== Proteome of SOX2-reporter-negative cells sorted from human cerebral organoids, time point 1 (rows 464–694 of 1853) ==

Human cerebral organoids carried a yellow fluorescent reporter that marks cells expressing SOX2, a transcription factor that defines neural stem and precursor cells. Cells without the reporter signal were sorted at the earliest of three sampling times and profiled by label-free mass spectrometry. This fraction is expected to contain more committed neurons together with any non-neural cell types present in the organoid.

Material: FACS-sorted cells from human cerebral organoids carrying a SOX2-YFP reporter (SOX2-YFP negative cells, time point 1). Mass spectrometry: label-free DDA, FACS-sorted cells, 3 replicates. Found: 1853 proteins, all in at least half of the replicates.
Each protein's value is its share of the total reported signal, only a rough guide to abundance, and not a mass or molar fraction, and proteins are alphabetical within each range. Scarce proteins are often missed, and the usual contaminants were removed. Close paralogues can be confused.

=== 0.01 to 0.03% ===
{"gene": "ACAA2", "protein_name": "3-ketoacyl-CoA thiolase, mitochondrial"}
{"gene": "ACIN1", "protein_name": "Apoptotic chromatin condensation inducer in the nucleus"}
{"gene": "ACLY", "protein_name": "ATP-citrate synthase"}
{"gene": "ACP1", "protein_name": "Low molecular weight phosphotyrosine protein phosphatase"}
{"gene": "ACTR2", "protein_name": "Actin-related protein 2"}
{"gene": "ACTR3", "protein_name": "Actin-related protein 3"}
{"gene": "ADD1", "protein_name": "Alpha-adducin"}
{"gene": "AKR1A1", "protein_name": "Aldo-keto reductase family 1 member A1"}
{"gene": "ALDH1A1", "protein_name": "Aldehyde dehydrogenase 1A1"}
{"gene": "AP2B1", "protein_name": "AP-2 complex subunit beta"}
{"gene": "API5", "protein_name": "Apoptosis inhibitor 5"}
{"gene": "APMAP", "protein_name": "Adipocyte plasma membrane-associated protein"}
{"gene": "ARL3", "protein_name": "ADP-ribosylation factor-like protein 3"}
{"gene": "ARPC1A", "protein_name": "Actin-related protein 2/3 complex subunit 1A"}
{"gene": "ARPC2", "protein_name": "Actin-related protein 2/3 complex subunit 2"}
{"gene": "ARPC4", "protein_name": "Actin-related protein 2/3 complex subunit 4"}
{"gene": "ATP5IF1", "protein_name": "ATPase inhibitor, mitochondrial"}
{"gene": "ATP5MG", "protein_name": "ATP synthase F(0) complex subunit g, mitochondrial"}
{"gene": "ATP5PB", "protein_name": "ATP synthase peripheral stalk subunit b, mitochondrial"}
{"gene": "ATP5PD", "protein_name": "ATP synthase peripheral stalk subunit d, mitochondrial"}
{"gene": "ATP5PF", "protein_name": "ATP synthase peripheral stalk subunit F6, mitochondrial"}
{"gene": "BASP1", "protein_name": "Brain acid soluble protein 1"}
{"gene": "BDH2", "protein_name": "Dehydrogenase/reductase SDR family member 6"}
{"gene": "BUB3", "protein_name": "Mitotic checkpoint protein BUB3"}
{"gene": "CACYBP", "protein_name": "Calcyclin-binding protein"}
{"gene": "CAD", "protein_name": "Multifunctional protein CAD"}
{"gene": "CAPRIN1", "protein_name": "Caprin-1"}
{"gene": "CAPZA2", "protein_name": "F-actin-capping protein subunit alpha-2"}
{"gene": "CAPZB", "protein_name": "F-actin-capping protein subunit beta"}
{"gene": "CARHSP1", "protein_name": "Calcium-regulated heat-stable protein 1"}
{"gene": "CDC42", "protein_name": "Cell division control protein 42 homolog"}
{"gene": "CENPV", "protein_name": "Centromere protein V"}
{"gene": "CNDP2", "protein_name": "Cytosolic non-specific dipeptidase"}
{"gene": "COPA", "protein_name": "Coatomer subunit alpha"}
{"gene": "COPB1", "protein_name": "Coatomer subunit beta"}
{"gene": "COPB2", "protein_name": "Coatomer subunit beta'"}
{"gene": "COPE", "protein_name": "Coatomer subunit epsilon"}
{"gene": "CORO1C", "protein_name": "Coronin-1C"}
{"gene": "COX5A", "protein_name": "Cytochrome c oxidase subunit 5A, mitochondrial"}
{"gene": "CPNE1", "protein_name": "Copine-1"}
{"gene": "CRKL", "protein_name": "Crk-like protein"}
{"gene": "CRMP1", "protein_name": "Dihydropyrimidinase-related protein 1"}
{"gene": "CRYM", "protein_name": "Ketimine reductase mu-crystallin"}
{"gene": "CS", "protein_name": "Citrate synthase, mitochondrial"}
{"gene": "CSNK2A1/CSNK2A3", "protein_name": "Casein kinase II subunit alpha"}
{"gene": "CSRP2", "protein_name": "Cysteine and glycine-rich protein 2"}
{"gene": "CYB5B", "protein_name": "Cytochrome b5 type B"}
{"gene": "CYB5R3", "protein_name": "NADH-cytochrome b5 reductase 3"}
{"gene": "DARS1", "protein_name": "Aspartate--tRNA ligase, cytoplasmic"}
{"gene": "DAZAP1", "protein_name": "DAZ-associated protein 1"}
{"gene": "DCTN2", "protein_name": "Dynactin subunit 2"}
{"gene": "DDX1", "protein_name": "ATP-dependent RNA helicase DDX1"}
{"gene": "DDX6", "protein_name": "Probable ATP-dependent RNA helicase DDX6"}
{"gene": "DEK", "protein_name": "Protein DEK"}
{"gene": "DNAJC8", "protein_name": "DnaJ homolog subfamily C member 8"}
{"gene": "DNHD1", "protein_name": "Dynein heavy chain domain-containing protein 1"}
{"gene": "DSTN", "protein_name": "Destrin"}
{"gene": "DUT", "protein_name": "Deoxyuridine 5'-triphosphate nucleotidohydrolase, mitochondrial"}
{"gene": "ECH1", "protein_name": "Delta(3,5)-Delta(2,4)-dienoyl-CoA isomerase, mitochondrial"}
{"gene": "EDF1", "protein_name": "Endothelial differentiation-related factor 1"}
{"gene": "EEF1B2", "protein_name": "Elongation factor 1-beta"}
{"gene": "EIF3A", "protein_name": "Eukaryotic translation initiation factor 3 subunit A"}
{"gene": "EIF3B", "protein_name": "Eukaryotic translation initiation factor 3 subunit B"}
{"gene": "EIF3C/EIF3CL", "protein_name": "Eukaryotic translation initiation factor 3 subunit C"}
{"gene": "EIF3I", "protein_name": "Eukaryotic translation initiation factor 3 subunit I"}
{"gene": "EIF4G1", "protein_name": "Eukaryotic translation initiation factor 4 gamma 1"}
{"gene": "EIF4H", "protein_name": "Eukaryotic translation initiation factor 4H"}
{"gene": "EML4", "protein_name": "Echinoderm microtubule-associated protein-like 4"}
{"gene": "EZR", "protein_name": "Ezrin"}
{"gene": "F8W031", "protein_name": "DUF3456 domain-containing protein"}
{"gene": "FBL", "protein_name": "rRNA 2'-O-methyltransferase fibrillarin"}
{"gene": "FDPS", "protein_name": "Farnesyl pyrophosphate synthase"}
{"gene": "FH", "protein_name": "Fumarate hydratase, mitochondrial"}
{"gene": "G6PD", "protein_name": "Glucose-6-phosphate 1-dehydrogenase"}
{"gene": "GARS1", "protein_name": "Glycine--tRNA ligase"}
{"gene": "GART", "protein_name": "Trifunctional purine biosynthetic protein adenosine-3"}
{"gene": "GLG1", "protein_name": "Golgi apparatus protein 1"}
{"gene": "GLRX3", "protein_name": "Glutaredoxin-3"}
{"gene": "GRHPR", "protein_name": "Glyoxylate reductase/hydroxypyruvate reductase"}
{"gene": "GSN", "protein_name": "Gelsolin"}
{"gene": "GSTM2", "protein_name": "Glutathione S-transferase Mu 2"}
{"gene": "GSTM3", "protein_name": "Glutathione S-transferase Mu 3"}
{"gene": "GTF2I", "protein_name": "General transcription factor II-I"}
{"gene": "H1-0", "protein_name": "Histone H1.0"}
{"gene": "H1-2", "protein_name": "Histone H1.2"}
{"gene": "H1-4", "protein_name": "Histone H1.4"}
{"gene": "HACD3", "protein_name": "Very-long-chain (3R)-3-hydroxyacyl-CoA dehydratase 3"}
{"gene": "HADHB", "protein_name": "Trifunctional enzyme subunit beta, mitochondrial"}
{"gene": "HDAC2/HDAC1", "protein_name": "Histone deacetylase 2"}
{"gene": "HK1", "protein_name": "Hexokinase-1"}
{"gene": "HNRNPUL1", "protein_name": "Heterogeneous nuclear ribonucleoprotein U-like protein 1"}
{"gene": "HP1BP3", "protein_name": "Heterochromatin protein 1-binding protein 3"}
{"gene": "HSD17B12", "protein_name": "Very-long-chain 3-oxoacyl-CoA reductase"}
{"gene": "HSPH1", "protein_name": "Heat shock protein 105 kDa"}
{"gene": "IARS1", "protein_name": "Isoleucine--tRNA ligase, cytoplasmic"}
{"gene": "IMMT", "protein_name": "MICOS complex subunit MIC60"}
{"gene": "IMPDH2", "protein_name": "Inosine-5'-monophosphate dehydrogenase 2"}
{"gene": "IPO5", "protein_name": "Importin-5"}
{"gene": "JPT1", "protein_name": "Jupiter microtubule associated homolog 1"}
{"gene": "KTN1", "protein_name": "Kinectin"}
{"gene": "LAMP1", "protein_name": "Lysosome-associated membrane glycoprotein 1"}
{"gene": "LMNA", "protein_name": "Prelamin-A/C"}
{"gene": "LRPPRC", "protein_name": "Leucine-rich PPR motif-containing protein, mitochondrial"}
{"gene": "LRRC59", "protein_name": "Leucine-rich repeat-containing protein 59"}
{"gene": "LSM2", "protein_name": "U6 snRNA-associated Sm-like protein LSm2"}
{"gene": "LSM8", "protein_name": "U6 snRNA-associated Sm-like protein LSm8"}
{"gene": "LUC7L2", "protein_name": "Putative RNA-binding protein Luc7-like 2"}
{"gene": "MANF", "protein_name": "Mesencephalic astrocyte-derived neurotrophic factor"}
{"gene": "MAP4", "protein_name": "Microtubule-associated protein 4"}
{"gene": "MAT2A", "protein_name": "S-adenosylmethionine synthase isoform type-2"}
{"gene": "MSH2", "protein_name": "DNA mismatch repair protein Msh2"}
{"gene": "MYL12A/MYL12B", "protein_name": "Myosin regulatory light chain 12A"}
{"gene": "NARS1", "protein_name": "Asparagine--tRNA ligase, cytoplasmic"}
{"gene": "NOMO1/NOMO3/NOMO2", "protein_name": "BOS complex subunit NOMO1"}
{"gene": "NSDHL", "protein_name": "Sterol-4-alpha-carboxylate 3-dehydrogenase, decarboxylating"}
{"gene": "NSF", "protein_name": "Vesicle-fusing ATPase"}
{"gene": "NT5DC2", "protein_name": "5'-nucleotidase domain-containing protein 2"}
{"gene": "NUCB1", "protein_name": "Nucleobindin-1"}
{"gene": "NUDT21", "protein_name": "Cleavage and polyadenylation specificity factor subunit 5"}
{"gene": "NUDT5", "protein_name": "ADP-sugar pyrophosphatase"}
{"gene": "NUTF2", "protein_name": "Nuclear transport factor 2"}
{"gene": "PABPC4", "protein_name": "Polyadenylate-binding protein 4"}
{"gene": "PAFAH1B1", "protein_name": "Platelet-activating factor acetylhydrolase IB subunit beta"}
{"gene": "PAFAH1B2", "protein_name": "Platelet-activating factor acetylhydrolase IB subunit alpha2"}
{"gene": "PCNA", "protein_name": "Proliferating cell nuclear antigen"}
{"gene": "PCYOX1", "protein_name": "Prenylcysteine oxidase 1"}
{"gene": "PEA15", "protein_name": "Astrocytic phosphoprotein PEA-15"}
{"gene": "PFKL", "protein_name": "ATP-dependent 6-phosphofructokinase, liver type"}
{"gene": "PFKP", "protein_name": "ATP-dependent 6-phosphofructokinase, platelet type"}
{"gene": "PFN2", "protein_name": "Profilin"}
{"gene": "PGLS", "protein_name": "6-phosphogluconolactonase"}
{"gene": "PHPT1", "protein_name": "14 kDa phosphohistidine phosphatase"}
{"gene": "PLOD1", "protein_name": "Procollagen-lysine,2-oxoglutarate 5-dioxygenase 1"}
{"gene": "PNN", "protein_name": "Pinin"}
{"gene": "PPP2CA/PPP2CB", "protein_name": "Serine/threonine-protein phosphatase 2A catalytic subunit alpha isoform"}
{"gene": "PREP", "protein_name": "Prolyl endopeptidase"}
{"gene": "PRKCSH", "protein_name": "Glucosidase 2 subunit beta"}
{"gene": "PRMT1", "protein_name": "Protein arginine N-methyltransferase 1"}
{"gene": "PSMA2", "protein_name": "Proteasome subunit alpha type-2"}
{"gene": "PSMB1", "protein_name": "Proteasome subunit beta type-1"}
{"gene": "PSMB2", "protein_name": "Proteasome subunit beta type-2"}
{"gene": "PSMB3", "protein_name": "Proteasome subunit beta type-3"}
{"gene": "PSMB5", "protein_name": "Proteasome subunit beta type-5"}
{"gene": "PSMC2", "protein_name": "26S proteasome regulatory subunit 7"}
{"gene": "PSMC3", "protein_name": "26S proteasome regulatory subunit 6A"}
{"gene": "PSMC5", "protein_name": "26S proteasome regulatory subunit 8"}
{"gene": "PSMC6", "protein_name": "26S proteasome regulatory subunit 10B"}
{"gene": "PSMD1", "protein_name": "26S proteasome non-ATPase regulatory subunit 1"}
{"gene": "PSMD13", "protein_name": "26S proteasome non-ATPase regulatory subunit 13"}
{"gene": "PSMD2", "protein_name": "26S proteasome non-ATPase regulatory subunit 2"}
{"gene": "PSMD3", "protein_name": "26S proteasome non-ATPase regulatory subunit 3"}
{"gene": "PSMD4", "protein_name": "26S proteasome non-ATPase regulatory subunit 4"}
{"gene": "PSMD7", "protein_name": "26S proteasome non-ATPase regulatory subunit 7"}
{"gene": "PSME2", "protein_name": "Proteasome activator complex subunit 2"}
{"gene": "RAB5C", "protein_name": "Ras-related protein Rab-5C"}
{"gene": "RAB6A", "protein_name": "Ras-related protein Rab-6A"}
{"gene": "RAD23B", "protein_name": "UV excision repair protein RAD23 homolog B"}
{"gene": "RAP1B/RAP1A/RAP1BL", "protein_name": "Ras-related protein Rap-1b"}
{"gene": "RARS1", "protein_name": "Arginine--tRNA ligase, cytoplasmic"}
{"gene": "RBM39", "protein_name": "RNA-binding protein 39"}
{"gene": "RBM4", "protein_name": "RNA-binding protein 4"}
{"gene": "RDX", "protein_name": "Radixin"}
{"gene": "RHOA/RHOC", "protein_name": "Transforming protein RhoA"}
{"gene": "RNH1", "protein_name": "Ribonuclease inhibitor"}
{"gene": "RO60", "protein_name": "RNA-binding protein RO60"}
{"gene": "RPA1", "protein_name": "Replication protein A 70 kDa DNA-binding subunit"}
{"gene": "RPA3", "protein_name": "Replication protein A 14 kDa subunit"}
{"gene": "RPL10", "protein_name": "Large ribosomal subunit protein uL16"}
{"gene": "RPL10A", "protein_name": "Large ribosomal subunit protein uL1"}
{"gene": "RPL13A", "protein_name": "Large ribosomal subunit protein uL13"}
{"gene": "RPL18A", "protein_name": "Large ribosomal subunit protein eL20"}
{"gene": "RPL21", "protein_name": "Large ribosomal subunit protein eL21"}
{"gene": "RPL23", "protein_name": "Large ribosomal subunit protein uL14"}
{"gene": "RPL24", "protein_name": "Large ribosomal subunit protein eL24"}
{"gene": "RPL26/RPL26L1", "protein_name": "Large ribosomal subunit protein uL24"}
{"gene": "RPL32", "protein_name": "Large ribosomal subunit protein eL32"}
{"gene": "RPRD1B", "protein_name": "Regulation of nuclear pre-mRNA domain-containing protein 1B"}
{"gene": "RPS14", "protein_name": "Small ribosomal subunit protein uS11"}
{"gene": "RPS6", "protein_name": "Small ribosomal subunit protein eS6"}
{"gene": "RPS9", "protein_name": "Small ribosomal subunit protein uS4"}
{"gene": "RRBP1", "protein_name": "Ribosome-binding protein 1"}
{"gene": "RTN4", "protein_name": "Reticulon-4"}
{"gene": "SAE1", "protein_name": "SUMO-activating enzyme subunit 1"}
{"gene": "SAFB", "protein_name": "Scaffold attachment factor B1"}
{"gene": "SARS1", "protein_name": "Serine--tRNA ligase, cytoplasmic"}
{"gene": "SDHA", "protein_name": "Succinate dehydrogenase [ubiquinone] flavoprotein subunit, mitochondrial"}
{"gene": "SEC22B", "protein_name": "Vesicle-trafficking protein SEC22b"}
{"gene": "SERBP1", "protein_name": "SERPINE1 mRNA-binding protein 1"}
{"gene": "SF1", "protein_name": "Splicing factor 1"}
{"gene": "SF3A3", "protein_name": "Splicing factor 3A subunit 3"}
{"gene": "SF3B6", "protein_name": "Splicing factor 3B subunit 6"}
{"gene": "SGTA", "protein_name": "Small glutamine-rich tetratricopeptide repeat-containing protein alpha"}
{"gene": "SH3BGRL3", "protein_name": "SH3 domain-binding glutamic acid-rich-like protein 3"}
{"gene": "SLC25A13", "protein_name": "Electrogenic aspartate/glutamate antiporter SLC25A13, mitochondrial"}
{"gene": "SLC25A24", "protein_name": "Mitochondrial adenyl nucleotide antiporter SLC25A24"}
{"gene": "SLC25A5", "protein_name": "ADP/ATP translocase 2"}
{"gene": "SMARCA4", "protein_name": "SWI/SNF-related matrix-associated actin-dependent regulator of chromatin subfamily A member 4"}
{"gene": "SMARCA5", "protein_name": "SWI/SNF-related matrix-associated actin-dependent regulator of chromatin subfamily A member 5"}
{"gene": "SMARCC1", "protein_name": "SWI/SNF complex subunit SMARCC1"}
{"gene": "SMC1A", "protein_name": "Structural maintenance of chromosomes protein 1A"}
{"gene": "SMU1", "protein_name": "WD40 repeat-containing protein SMU1"}
{"gene": "SNRNP70", "protein_name": "U1 small nuclear ribonucleoprotein 70 kDa"}
{"gene": "SNRPA", "protein_name": "U1 small nuclear ribonucleoprotein A"}
{"gene": "SNRPC", "protein_name": "U1 small nuclear ribonucleoprotein C"}
{"gene": "SNU13", "protein_name": "NHP2-like protein 1"}
{"gene": "SOD2", "protein_name": "Superoxide dismutase [Mn], mitochondrial"}
{"gene": "SRP9", "protein_name": "Signal recognition particle 9 kDa protein"}
{"gene": "SRRM2", "protein_name": "Serine/arginine repetitive matrix protein 2"}
{"gene": "SRSF11", "protein_name": "Serine/arginine-rich splicing factor 11"}
{"gene": "SRSF6", "protein_name": "Serine/arginine-rich splicing factor 6"}
{"gene": "STOML2", "protein_name": "Stomatin-like protein 2, mitochondrial"}
{"gene": "STRAP", "protein_name": "Serine-threonine kinase receptor-associated protein"}
{"gene": "SYNE1", "protein_name": "Nesprin-1"}
{"gene": "TBCB", "protein_name": "Tubulin-folding cofactor B"}
{"gene": "THRAP3", "protein_name": "Thyroid hormone receptor-associated protein 3"}
{"gene": "TMED10", "protein_name": "Transmembrane emp24 domain-containing protein 10"}
{"gene": "TMEM43", "protein_name": "Transmembrane protein 43"}
{"gene": "TRAP1", "protein_name": "Heat shock protein 75 kDa, mitochondrial"}
{"gene": "TSN", "protein_name": "Translin"}
{"gene": "TUBB6", "protein_name": "Tubulin beta-6 chain"}
{"gene": "TXNDC17", "protein_name": "Thioredoxin domain-containing protein 17"}
{"gene": "U2AF1/U2AF1L4", "protein_name": "Splicing factor U2AF 35 kDa subunit"}
{"gene": "UBA2", "protein_name": "SUMO-activating enzyme subunit 2"}
{"gene": "UBTF", "protein_name": "Nucleolar transcription factor 1"}
{"gene": "UQCRC1", "protein_name": "Cytochrome b-c1 complex subunit 1, mitochondrial"}
{"gene": "UQCRC2", "protein_name": "Cytochrome b-c1 complex subunit 2, mitochondrial"}
{"gene": "UQCRH", "protein_name": "Cytochrome b-c1 complex subunit 6, mitochondrial"}
{"gene": "VAT1", "protein_name": "Synaptic vesicle membrane protein VAT-1 homolog"}
{"gene": "VPS35", "protein_name": "Vacuolar protein sorting-associated protein 35"}
{"gene": "YBX1/YBX3", "protein_name": "Y-box-binding protein 1"}
{"gene": "YWHAB", "protein_name": "14-3-3 protein beta/alpha"}